**Lipids in human stool from healthy adults on their habitual diet**

Healthy adults collected and froze all stool passed during a multi-day study in which they also swallowed intestinal sampling capsules. Small portions of homogenised stool were extracted with methanol and methyl tert-butyl ether, and the lipid phase was analysed by reversed-phase LC-MS/MS in positive ion mode. Stool reflects colonic contents after absorption and extensive microbial processing.

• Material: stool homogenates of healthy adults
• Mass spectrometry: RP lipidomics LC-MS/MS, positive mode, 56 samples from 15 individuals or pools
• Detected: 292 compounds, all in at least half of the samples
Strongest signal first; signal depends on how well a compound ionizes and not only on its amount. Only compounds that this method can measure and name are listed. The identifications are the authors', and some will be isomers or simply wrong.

Rank,Molecule,Detected in
1,TG 54:3,56/56
2,TG 54:4,56/56
3,TG 54:5,56/56
4,TG 52:3,56/56
5,TG 52:2,56/56
6,TG 52:4,56/56
7,TG 54:6,56/56
8,ST 27:2;O,56/56
9,ST 29:2;O,56/56
10,TG 50:2,56/56
11,TG 50:1,56/56
12,DG 36:3,56/56
13,DG 36:4,56/56
14,TG 54:2,56/56
15,DG 36:2,56/56
16,TG 52:1,56/56
17,ST 28:2;O,56/56
18,TG 18:0_18:1_18:2,56/56
19,Cer 34:1;O2,56/56
20,Cholesterol,56/56
21,HexCer 18:1;O2/16:0;O,55/56
22,DG 34:1,56/56
23,DG 34:2,56/56
24,Cer 18:0;O2/17:0;O,56/56
25,TG 18:2_18:2_18:3,50/56
26,ST 29:1;O,56/56
27,Cer 18:0;O2/16:0,56/56
28,TG 52:5,54/56
29,TG 54:1,56/56
30,PE 16:0_18:1,55/56
31,TG 48:0,55/56
32,Cer 19:0;O2/17:0;O,56/56
33,TG 56:4,53/56
34,TG 56:2,56/56
35,TG 50:0,56/56
36,TG 56:5,49/56
37,PC 34:1,56/56
38,SPB 18:1;O2,56/56
39,TG 58:2,56/56
40,PC 34:2,56/56
41,Cer 17:0;O2/17:0;O,56/56
42,TG 50:3,54/56
43,PC 36:3,56/56
44,Cer 17:2;O3/24:1;OH,55/56
45,TG 56:1,56/56
46,Cer 19:0;O2/16:3;O,56/56
47,SM 36:1;O2,49/56
48,SHexCer 18:1;O2/21:1;O,53/56
49,NAGly 16:0;O(FA 15:0),56/56
50,Cer 36:1;O2,55/56
51,SPB 16:1;O2,54/56
52,DG 36:1,55/56
53,NAOrn 17:0;O(FA 15:0),56/56
54,Cer 40:1;O2,54/56
55,PE 14:0_16:0,54/56
56,SPB 17:0;O2,56/56
57,NAGly 17:0;O(FA 15:0),56/56
58,TG 58:3,54/56
59,CAR 18:0,56/56
60,TG 48:2,56/56
61,HexCer 18:1;O2/16:0,53/56
62,HexCer 18:0;O3/24:0;(2OH),54/56
63,Cer 16:0;O2/22:0,56/56
64,TG 17:1_18:1_18:1,53/56
65,NAGly 24:4;O(FA 18:2),54/56
66,Cer 42:1;O2,54/56
67,TG 60:3,55/56
68,TG 58:1,56/56
69,PC 36:2,56/56
70,TG 18:2_18:3_18:3,49/56
71,NAGly 24:5;O(FA 18:1),55/56
72,CE 18:2,51/56
73,ST 27:0;O,29/56
74,CE 20:2,51/56
75,NAGly 24:5;O(FA 18:2),54/56
76,GlcCer 34:1;O2,50/56
77,TG 51:2,56/56
78,TG 44:0,56/56
79,TG 46:1,56/56
80,DG 16:0_18:0,56/56
81,DGDG 16:0_18:1,54/56
82,NAGly 18:0;O(FA 15:0),54/56
83,PE 16:0_16:1,53/56
84,DGDG 16:0_18:2,55/56
85,TG 50:4,50/56
86,MGDG 16:0_18:1,55/56
87,Cer 18:1;O2/17:0;O,55/56
88,Cer 17:0;O2/16:0;O,41/56
89,TG 18:2_18:2_18:2;1O,46/56
90,TG 51:1,56/56
91,DG 18:0_18:0,56/56
92,TG 18:1_18:2_18:2;1O,50/56
93,TG 58:4,50/56
94,DG 18:3_18:3,49/56
95,PE P-16:0_15:0,46/56
96,DG 16:0_16:0,56/56
97,HexCer 18:0;O3/23:0;(2OH),53/56
98,Cer 17:0;O2/15:0,52/56
99,GlcCer 18:1;O2/22:0,51/56
100,PE P-15:0_15:0,37/56
101,Cer 18:0;O2/16:0;O,55/56
102,HexCer 18:0;O3/24:1;(2OH),54/56
103,TG 53:2,55/56
104,Cer 19:0;O2/23:1;O,54/56
105,TG 42:0,56/56
106,TG 56:3,50/56
107,Cer 16:0;O2/16:0;O,48/56
108,SPB 16:0;O2,56/56
109,Cer 17:1;O2/16:0,55/56
110,HexCer 18:2;O2/16:0;O,55/56
111,TG 16:0_18:2_18:2;O,49/56
112,TG 60:4,47/56
113,SPB 18:0;O3,55/56
114,Hex2Cer 18:1;O2/22:0,51/56
115,Cer 17:0;O2/17:1;O,54/56
116,DG 16:0_18:3,46/56
117,PC 36:4,55/56
118,NAGly 24:4;O(FA 18:1),54/56
119,DG 15:0_16:0,52/56
120,TG 16:0_18:3_18:3,44/56
121,TG 12:0_12:0_14:0,56/56
122,TG 18:1_18:1_18:1;O,42/56
123,Hex2Cer 18:1;O2/24:0,51/56
124,SL 17:0;O/15:0,52/56
125,TG 40:0,55/56
126,TG 10:0_12:0_14:0,56/56
127,SPB 20:0;O2,54/56
128,TG 8:0_12:0_16:0,56/56
129,Cer 20:1;O2/22:0;O,53/56
130,CAR 14:0,48/56
131,TG 55:3,51/56
132,CAR 16:0,54/56
133,TG 51:3,56/56
134,HexCer 18:1;O2/23:0;O,53/56
135,PC 36:1,56/56
136,CAR 20:0,56/56
137,TG 18:2_18:2_16:0;O,40/56
138,Hex2Cer 18:1;O2/18:0,46/56
139,HexCer 18:2;O2/20:0;O,53/56
140,HexCer 18:0;O2/16:0,51/56
141,SPB 20:1;O2,56/56
142,Cer 18:2;O2/16:1,54/56
143,CAR 13:0,55/56
144,TG 59:2,54/56
145,GlcCer 42:1;O2,47/56
146,DGDG 18:2_18:2,49/56
147,TG 52:0,56/56
148,Cer 20:1;O2/18:1;O,54/56
149,PC 30:0,46/56
150,PE P-34:1 or PE O-34:2,53/56
151,Cer 17:1;O2/18:0,52/56
152,Cer 17:0;O2/16:1;O,56/56
153,TG 57:2,56/56
154,CAR 18:1,48/56
155,TG 18:3_18:3_18:3,44/56
156,DG 14:0_18:1,54/56
157,DGDG 18:1_18:2,51/56
158,NAGlySer 18:0;O(FA 15:0),54/56
159,Cer 18:0;O2/16:1;O,54/56
160,HexCer 18:1;O2/24:1;O,48/56
161,SE 24:1;O4/4:0,50/56
162,TG 62:2,54/56
163,LacCer 18:1;O2/24:1,49/56
164,SPB 19:0;O2,54/56
165,GlcCer 18:1;O2/24:1,44/56
166,Hex2Cer 18:1;O2/23:0,46/56
167,MGDG 18:2_18:2,52/56
168,Cer 18:1;O2/19:1;O,52/56
169,TG 53:1,56/56
170,TG 51:4,54/56
171,SM 40:1;O2,39/56
172,Cer 18:0;O2/24:0;O,51/56
173,TG 44:1,56/56
174,MGDG 14:0_16:0,52/56
175,TG 53:4,47/56
176,CAR 22:1,54/56
177,NAGly 24:4;O(FA 18:0),37/56
178,Cer 17:0;O2/18:0;O,55/56
179,Cer 15:0;O2/16:0;O,50/56
180,HexCer 18:0;O3/16:0;(2OH),45/56
181,NAOrn 16:0;O(FA 15:0),41/56
182,SM 40:0;O2,37/56
183,Cer 17:1;O2/18:0;O,50/56
184,DG 15:0_18:2,45/56
185,TG 62:4,43/56
186,DG 15:0_18:1,51/56
187,DGDG 16:0_20:1,48/56
188,DG 18:1_20:1,50/56
189,HexCer 18:1;O2/18:0,45/56
190,TG 59:3,47/56
191,Cer 18:1;O2/24:1;O,49/56
192,MGDG 10:0_18:0,45/56
193,TG 8:0_10:0_12:0,56/56
194,Cer 19:0;O2/17:1;O,51/56
195,TG 18:1_18:2_18:3;O2,42/56
196,DG 14:0_16:0,52/56
197,CAR 20:1,54/56
198,PE P-18:1_16:1,42/56
199,Cer 18:2;O2/24:0;O,47/56
200,TG 58:5,36/56
201,PC O-32:0,50/56
202,Cer 18:0;O2/12:0,48/56
203,Hex2Cer 18:1;O2/20:0,42/56
204,DGDG 18:1_18:1,51/56
205,CAR 22:0,54/56
206,HexCer 18:0;O3/20:0;(2OH),32/56
207,SHexCer 18:1;O2/24:0;O,49/56
208,TG 18:2_18:2_18:3;1O,40/56
209,Cer 16:1;O2/16:1,34/56
210,PE 12:0_16:0,51/56
211,TG 42:1,55/56
212,TG 48:3,48/56
213,PE P-15:0_14:0,38/56
214,HexCer 18:0;O2/22:0,49/56
215,PC P-36:3 or PC O-36:4,53/56
216,CAR 12:0,56/56
217,SM 36:0;O2,46/56
218,TG 55:2,56/56
219,Cer 18:1;O2/20:0;O,45/56
220,NAGly 24:5;O(FA 18:3),44/56
221,CAR 15:2,55/56
222,PC 32:1,55/56
223,TG 16:0_18:2_18:2;O2,39/56
224,SHexCer 18:1;O2/22:0;O,40/56
225,Cer 16:0;O2/21:0,50/56
226,SM 35:0;O2,43/56
227,SM 42:0;O2,41/56
228,Cer 18:2;O2/18:2,47/56
229,SPB 19:1;O2,52/56
230,CE 18:1,38/56
231,PE 36:1,47/56
232,HexCer 20:1;O2/24:0;O,41/56
233,Cer 16:1;O2/24:1,49/56
234,SE 24:1;O4/5:0,41/56
235,HexCer 20:0;O3/24:0;(2OH),44/56
236,CE 22:6,47/56
237,HexCer 18:0;O3/25:0;(2OH),48/56
238,CAR 14:1,52/56
239,PE 17:0_18:1,38/56
240,Cer 16:1;O2/22:1,44/56
241,TG 44:2,54/56
242,PI 34:2,46/56
243,PE 18:1_18:2,39/56
244,TG 16:0_18:2_18:3;O,40/56
245,DG 18:2_22:0,47/56
246,Cer 18:0;O2/18:0;O,44/56
247,PC 31:0,38/56
248,TG 46:2,56/56
249,SM 38:1;O2,35/56
250,TG 60:5,32/56
251,SM 41:1;O2,35/56
252,TG 53:5,42/56
253,CAR 18:2,47/56
254,NAGly 24:5;O(FA 16:0),44/56
255,Cer 20:1;O2/24:0,52/56
256,DGDG 18:2_18:4,34/56
257,SE 24:1;O4/8:0,43/56
258,TG 8:0_12:0_14:0,39/56
259,PC 33:0,40/56
260,LPC 24:0,42/56
261,DG 12:0_14:0,30/56
262,SM 32:1;O2,36/56
263,TG 8:0_12:0_12:0,39/56
264,CAR 24:1,53/56
265,Cer 18:0;O2/20:1,47/56
266,CAR 15:3,39/56
267,SPB 22:0;O2,53/56
268,LPC 22:0,48/56
269,HexCer 18:2;O2/16:1,37/56
270,TG 17:2_18:2_18:2,36/56
271,SM 36:2;O2,36/56
272,TG 42:2,39/56
273,PC 33:1,47/56
274,NAGly 24:4;O(FA 18:3),32/56
275,Cer 18:0;O2/26:0;O,46/56
276,PC 36:5,35/56
277,HexCer 18:0;O3/18:0;(2OH),28/56
278,DG 12:0_18:1,36/56
279,DGDG 16:0_18:3,42/56
280,SM 38:0;O2,35/56
281,SE 24:1;O4/10:0,38/56
282,SE 24:1;O4/22:6,35/56
283,DGDG 18:2_18:3,37/56
284,SE 24:1;O4/6:0,35/56
285,DG 12:0_16:0,28/56
286,DG 38:5,42/56
287,PI 31:0,31/56
288,CAR 16:2,45/56
289,DG 38:6,33/56
290,PC 38:3,36/56
291,CAR 12:1,30/56
292,Cer 18:1;O2/17:2;O,41/56

Triacylglycerols built mostly from 18-carbon chains (TG 52:x and 54:x) lead the list, together with several sterols including C28 and C29 plant-type species from the diet. Plant galactolipids (MGDG, DGDG), odd-chain ceramides, N-acyl amino acid lipids and a sulfonolipid appear lower down and likely reflect dietary plants and gut bacteria. Ionisation efficiency differs widely between lipid classes, so ranks compare best within a class. The replicates are repeated samples from 15 individuals, so they are not independent.